DYNLT1 (Dynein light chain Tctex-type 1) in Homo sapiens (entries 1 to 208 of 624)

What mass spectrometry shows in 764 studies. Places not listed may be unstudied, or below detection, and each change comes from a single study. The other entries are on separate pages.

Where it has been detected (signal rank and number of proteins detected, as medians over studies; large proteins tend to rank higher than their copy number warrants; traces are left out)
HEK293T cells (Homo sapiens with Severe acute respiratory syndrome coronavirus 2) | rank 450 of 5200 (1 study)
teratoma | rank 510 of 3400 (1 study)
differentiated neural progenitor cells | rank 720 of 5900 (1 study)
OVCAR-8 cells | rank 840 of 6000 (3 studies, 820 to 4300)
IMR-90 cells | rank 950 of 7500 (1 study)
sperm | rank 750 of 4000 (7 studies, 340 to 2700)
prostate cancer organoids | rank 1000 of 7100 (1 study)
dental pulp stem cells | rank 850 of 4400 (1 study)
NCI-H660 cells | rank 1300 of 9500 (1 study)
hTERT RPE-1 cells | rank 1100 of 7100 (3 studies, 830 to 3900)
cytotrophoblast progenitor cells | rank 760 of 2900 (1 study)
iPSC-derived midbrain dopaminergic neurons | rank 1200 of 6800 (2 studies, 560 to 1900)
HMEC-1 cells | rank 860 of 3300 (1 study)
RPE1 cells | rank 1000 of 4600 (3 studies, 760 to 2800)
frontal lobe | rank 810 of 3000 (1 study)
semen | rank 650 of 1800 (1 study)
LGG275 astrocytoma cells | rank 1100 of 5300 (1 study)
patient-derived glioblastoma cells | rank 1000 of 4100 (1 study)
BEAS-2B cells | rank 1100 of 5100 (2 studies, 810 to 1500)
microglia | rank 1400 of 7200 (1 study)
telencephalic organoids | rank 1300 of 5900 (1 study)
induced neurons | rank 1300 of 6400 (5 studies, 930 to 3100)
stratum corneum | rank 970 of 3500 (1 study)
SUM159PT cells | rank 1300 of 5800 (2 studies, 780 to 1800)
iPSC-derived dopaminergic neurons | rank 1600 of 8800 (1 study)
hepatocyte-like cells | rank 970 of 3300 (1 study)
high-grade glioma | rank 1200 of 4600 (1 study)
lung microvascular endothelial cells | rank 1200 of 4600 (1 study)
skeletal muscle myotubes | rank 1000 of 3400 (2 studies, 830 to 1200)
SKOV3-IP1 cells | rank 1400 of 6300 (1 study)
ChiPS4 cells | rank 1100 of 3900 (1 study)
iPSC-derived skeletal muscle cells | rank 620 of 1200 (1 study)
Patu-T cells | rank 950 of 2800 (1 study)
SW1463 cells | rank 1700 of 8600 (1 study)
jejunal enterocytes | rank 1500 of 6200 (1 study)
WaGa cells (Homo sapiens with Merkel cell polyomavirus) | rank 1200 of 4200 (1 study)
NLF cells | rank 1100 of 3600 (1 study)
2-cell embryo | rank 1500 of 6100 (1 study)
diffuse intrinsic pontine glioma cells | rank 1100 of 3300 (1 study)
pluripotent stem cell-derived neurons | rank 1200 of 4100 (1 study)
NCI-H2030 cells | rank 1500 of 5600 (2 studies, 1100 to 1800)
hepatic progenitor cells | rank 1200 of 3400 (1 study)
neural stem cell spheroids | rank 1000 of 2600 (1 study)
glioblastoma primary cells | rank 1100 of 3200 (1 study)
germinal vesicle oocytes | rank 1600 of 6000 (1 study)
H1975 cells | rank 1100 of 3000 (1 study)
midbrain organoids | rank 1000 of 2500 (1 study)
nasal epithelium ALI culture | rank 1400 of 4300 (1 study)
nasal epithelium ALI culture (Homo sapiens with Severe acute respiratory syndrome coronavirus 2) | rank 1400 of 4300 (1 study)
mature monocyte-derived dendritic cells (Homo sapiens with human herpesvirus 2) | rank 1300 of 3800 (1 study)
air-liquid interface bronchial epithelial cultures (Homo sapiens with Rhinovirus C) | rank 920 of 1900 (1 study)
SK-N-BE(2)-C cells | rank 1400 of 4700 (1 study)
iPSC-derived neurons | rank 1700 of 6800 (6 studies, 630 to 5300)
mature monocyte-derived dendritic cells (Homo sapiens with human herpesvirus 1) | rank 1300 of 3800 (1 study)
left ventricle myocardium | rank 1100 of 2700 (1 study)
OMM2.5 cells | rank 1300 of 3400 (1 study)
BJ fibroblasts | rank 1100 of 2500 (1 study)
skin fibroblasts | rank 1500 of 4400 (7 studies, 190 to 2400)
A1847 cells | rank 1500 of 4400 (1 study)
monocyte-derived mature dendritic cells | rank 1400 of 3900 (1 study)
monocyte-derived mature dendritic cells (Homo sapiens with Human alphaherpesvirus 2) | rank 1400 of 3900 (1 study)
monocyte-derived mature dendritic cells (Homo sapiens with Human alphaherpesvirus 1) | rank 1400 of 3900 (1 study)
synovial fibroblasts | rank 1700 of 6000 (1 study)
colorectal cancer organoid cells | rank 1500 of 4700 (2 studies, 1200 to 1800)
A431 cells | rank 1800 of 6200 (2 studies, 980 to 2500)
jejunal enteroids | rank 1800 of 6700 (1 study)
mature monocyte-derived dendritic cells | rank 1400 of 3800 (1 study)
intestinal epithelial cell monolayers | rank 1700 of 5500 (1 study)
HT-1080 cells | rank 1600 of 5000 (5 studies, 1100 to 3700)
iPSC-derived cardiomyocytes | rank 1800 of 6000 (7 studies, 960 to 2400)
Flp-In 293 cells | rank 2000 of 7700 (1 study)
LX-2 cells | rank 2000 of 7300 (2 studies, 1600 to 2300)
RD cells | rank 2000 of 7700 (2 studies, 1700 to 2300)
differentiated SH-SY5Y cells | rank 840 of 1300 (1 study)
jejunal mucosa | rank 1800 of 6400 (1 study)
BLM cells | rank 2000 of 7700 (1 study)
dermal fibroblasts | rank 1800 of 5700 (8 studies, middle half 1600 to 1900)
RCC4 cells | rank 1800 of 6300 (1 study)
patient-derived tumoroids | rank 1900 of 6600 (1 study)
right ventricle myocardium | rank 1200 of 2600 (1 study)
SK-N-BE(2) cells | rank 1900 of 6600 (2 studies, 900 to 2900)
endometrium | rank 1500 of 4000 (1 study)
PeTa cells | rank 1500 of 3700 (1 study)
ACHN cells | rank 1400 of 3400 (1 study)
umbilical vein endothelial cells | rank 1800 of 5400 (5 studies, 1100 to 2700)
Merkel cell carcinoma xenograft tumor (Homo sapiens with Mus musculus) | rank 2500 of 11000 (1 study)
HFF-1 cells | rank 1700 of 4700 (4 studies, 1400 to 2300)
BT40 cells | rank 1700 of 4600 (1 study)
SK-MEL-147 cells | rank 2200 of 8000 (1 study)
lentoid bodies | rank 2300 of 8700 (1 study)
iPSC-derived cortical neurons | rank 1800 of 5500 (2 studies, 1400 to 2300)
retinal pigment epithelium | rank 2100 of 7100 (1 study)
brain organoids (Homo sapiens with Oropouche virus) | rank 1800 of 5200 (1 study)
bone marrow mesenchymal progenitor cells | rank 1500 of 3500 (1 study)
lung endothelial cells | rank 2300 of 8500 (1 study)
Caki-2 cells | rank 1400 of 3300 (1 study)
HCC1937 cells | rank 1600 of 4100 (1 study)
NCI-H1650 cells | rank 1500 of 3300 (1 study)
DLD-1 cells | rank 1900 of 5600 (6 studies, 1400 to 3200)
NBL-S cells | rank 1600 of 3900 (1 study)
liver endothelial cells | rank 2300 of 8400 (1 study)
aortic endothelial cells | rank 2400 of 8600 (1 study)
HFF-1 cells (Homo sapiens with Monkeypox virus) | rank 1400 of 3000 (1 study)
cardiac endothelial cells | rank 2300 of 8400 (1 study)
ERα-CALUX cells | rank 1800 of 4700 (1 study)
LN-18 cells | rank 1200 of 2300 (1 study)
HFE145 cells | rank 1300 of 2400 (1 study)
macrophages | rank 1600 of 3900 (1 study)
skin | rank 1600 of 3600 (4 studies, 1100 to 2700)
endothelial colony forming cells | rank 2400 of 8300 (1 study)
coronary artery endothelial cells | rank 1600 of 3900 (4 studies, 880 to 2000)
brain endothelial cells | rank 2400 of 8500 (1 study)
blood outgrowth endothelial cells | rank 2400 of 8300 (1 study)
DKFZ-BT40 cells | rank 2000 of 5600 (1 study)
placenta barrier model | rank 2200 of 7000 (1 study)
kidney endothelial cells | rank 2400 of 8500 (1 study)
RPTEC/TERT1 cells | rank 1500 of 3300 (2 studies)
AC16 cells | rank 2100 of 6500 (2 studies, 1400 to 2900)
myotubes | rank 1800 of 4800 (1 study)
naive pluripotent stem cells | rank 1700 of 4300 (1 study)
ECRF24 cells | rank 1500 of 3300 (1 study)
kidney organoids | rank 1600 of 3500 (1 study)
meibomian gland carcinoma cells | rank 1600 of 3800 (1 study)
colon organoids | rank 1900 of 4800 (2 studies, 930 to 2800)
HT-29 cells | rank 2600 of 9100 (3 studies, 1700 to 3900)
cerebral organoids | rank 2000 of 5700 (8 studies, middle half 1400 to 2400)
SK-N-SH cells (Homo sapiens with Japanese encephalitis virus) | rank 1500 of 3200 (1 study)
MO3.13 cells | rank 1500 of 3200 (1 study)
intestinal organoid monolayers (Homo sapiens with microbial community) | rank 2100 of 6300 (1 study)
COR-L24 cells | rank 2500 of 8500 (1 study)
H1299 cells | rank 2300 of 7300 (3 studies, 2300 to 3000)
OV81.2 cells | rank 2300 of 7200 (1 study)
Expi293F cells | rank 1600 of 3400 (1 study)
SK-N-SH cells (Homo sapiens with West Nile virus) | rank 1500 of 3200 (1 study)
Huh7 xenograft tumor (Homo sapiens with Mus musculus) | rank 1800 of 4400 (1 study)
ALL-SIL cells | rank 1600 of 3300 (1 study)
IMR-32 cells | rank 1500 of 3200 (1 study)
Caki-1 cells | rank 1600 of 3400 (1 study)
NCI-H838 cells | rank 1500 of 3100 (1 study)
H1944 cells | rank 1400 of 2700 (1 study)
T47D cells | rank 1700 of 3700 (6 studies, 680 to 2800)
medulla oblongata | rank 1500 of 2900 (1 study)
MCF-7 cells | rank 2200 of 6400 (13 studies, middle half 1500 to 3700)
MKL-1 cells (Homo sapiens with Merkel cell polyomavirus) | rank 1700 of 3900 (1 study)
MDA-MB-415 cells | rank 1800 of 4000 (1 study)
foreskin fibroblasts | rank 1500 of 3000 (3 studies, 1400 to 5600)
HFE cells | rank 1100 of 1700 (1 study)
dermal lymphatic endothelial cells | rank 1900 of 4600 (1 study)
BJ-5ta cells | rank 2300 of 6400 (1 study)
tear fluid | rank 1600 of 3200 (2 studies, 1200 to 2000)
Ewing sarcoma cells | rank 2400 of 7300 (1 study)
medulloblastoma | rank 2400 of 7200 (1 study)
NT2-D1 cells | rank 2000 of 4800 (1 study)
bladder cancer cell lines | rank 2000 of 4900 (1 study)
HBEC3-KT cells | rank 1900 of 4600 (1 study)
N/TERT keratinocytes | rank 1900 of 4700 (1 study)
adipocytes | rank 1600 of 3000 (1 study)
SQ20B cells | rank 1600 of 3200 (1 study)
TIG-3 cells | rank 2300 of 6700 (1 study)
leukemic stem/progenitor cells | rank 2500 of 7800 (1 study)
SK-N-SH cells | rank 1600 of 3300 (1 study)
VCaP cells | rank 2300 of 6300 (2 studies, 1400 to 3100)
T-REx-293 cells | rank 2400 of 7100 (2 studies, 1900 to 2900)
epidermis of skin equivalent | rank 1700 of 3700 (1 study)
Jurkat cells | rank 2300 of 6500 (11 studies, middle half 1900 to 3300)
renal proximal tubular epithelial cells (Homo sapiens with BK polyomavirus) | rank 2500 of 7500 (1 study)
cardiac organoids | rank 2100 of 5200 (2 studies, 1900 to 2300)
low-grade serous ovarian cancer cells | rank 1700 of 3400 (1 study)
heart left ventricle | rank 2400 of 6800 (2 studies, 1200 to 3600)
trophectoderm-like cells | rank 2700 of 8600 (1 study)
KGN cells | rank 1900 of 4100 (3 studies, 1500 to 2700)
SK-OV-3 cells | rank 2000 of 4800 (3 studies, 1800 to 2500)
colon | rank 2200 of 5600 (2 studies)
colon mucosa | rank 1700 of 3100 (2 studies, 1500 to 1800)
cortical neurons | rank 1400 of 2200 (1 study)
pancreatic duct-like organoids | rank 2100 of 5200 (2 studies, 1700 to 2500)
mobilized peripheral blood CD34+ cells | rank 2700 of 8300 (1 study)
pancreatic stellate cells | rank 1900 of 4200 (1 study)
neural progenitor cells | rank 2600 of 7500 (2 studies, 2100 to 3000)
podocytes | rank 1500 of 2400 (1 study)
SaOS-2 cells | rank 2200 of 5400 (2 studies, 2000 to 2400)
HUVEC | rank 2400 of 6300 (6 studies, 910 to 4800)
heart | rank 2000 of 4200 (1 study)
HMC3 cells | rank 2700 of 8100 (2 studies, 1800 to 3600)
sputum | rank 1500 of 2600 (1 study)
iPSC-derived macrophages | rank 2900 of 9100 (1 study)
cortical organoids | rank 1900 of 4100 (4 studies, 550 to 2600)
U2OS cells | rank 2500 of 6600 (13 studies, middle half 1900 to 3900)
WPMY-1 cells | rank 1700 of 3100 (1 study)
neural stem cells | rank 2800 of 8400 (2 studies)
THP-1 cells (Homo sapiens with Mycobacterium marinum) | rank 1700 of 3100 (1 study)
iPSC-derived podocytes | rank 1800 of 3400 (1 study)
Panc-1 cells | rank 2400 of 6200 (6 studies, 1400 to 4300)
AsPC-1 cells | rank 1900 of 4000 (1 study)
bone marrow mesenchymal stromal cells | rank 2100 of 4800 (2 studies, 1600 to 2700)
SH-SY5Y cells | rank 2600 of 7100 (13 studies, middle half 1800 to 3600)
NCI-H1975 cells | rank 2300 of 5500 (2 studies, 1800 to 2800)
H1688 cells | rank 1400 of 2200 (1 study)
THP-1 cells | rank 2100 of 4800 (10 studies, middle half 1800 to 2800)
HepG2 cells | rank 2500 of 6400 (16 studies, middle half 2300 to 3200)
HEK293 Flp-In cells | rank 2900 of 8400 (1 study)
H9 embryonic stem cells | rank 2100 of 4600 (1 study)
SW620 cells | rank 2300 of 5200 (2 studies, 1000 to 3500)
myocardium | rank 2400 of 6000 (1 study)
ovarian tumor | rank 2700 of 7300 (3 studies, 2300 to 3600)
lymphoma cell lines | rank 3000 of 9100 (1 study)
HEK293T cells | rank 2400 of 5700 (28 studies, middle half 1800 to 3400)
HPAC cells | rank 2100 of 4300 (2 studies, 1500 to 2600)